Title: Felis catus PSMA1 Proteasome subunit alpha type [M3WF05]

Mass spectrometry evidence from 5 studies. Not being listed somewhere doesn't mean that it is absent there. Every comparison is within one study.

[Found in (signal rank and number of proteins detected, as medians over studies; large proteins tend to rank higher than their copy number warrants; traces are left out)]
oocytes  rank 360 of 3200 (1 study)
connective tissue  rank 350 of 1800 (1 study)
skeletal muscle  rank 420 of 2100 (1 study)
blood serum  rank 540 of 1600 (1 study)
brain  rank 580 of 1300 (1 study)
renal cortex  rank 1300 of 2600 (1 study)
renal medulla  rank 1500 of 2400 (1 study)